CHLREDRAFT_126059 (Small ribosomal subunit protein uS2) in Chlamydomonas reinhardtii

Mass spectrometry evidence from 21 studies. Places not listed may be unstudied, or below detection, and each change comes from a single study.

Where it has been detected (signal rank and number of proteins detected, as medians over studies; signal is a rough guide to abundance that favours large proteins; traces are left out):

cultured cells — rank 210 of 2600 (19 studies, middle half 150 to 320)

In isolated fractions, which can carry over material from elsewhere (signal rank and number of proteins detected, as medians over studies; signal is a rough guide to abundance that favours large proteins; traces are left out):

cultured cells, thylakoids — rank 200 of 2200 (1 study)
cultured cells, membranes — rank 230 of 1800 (1 study)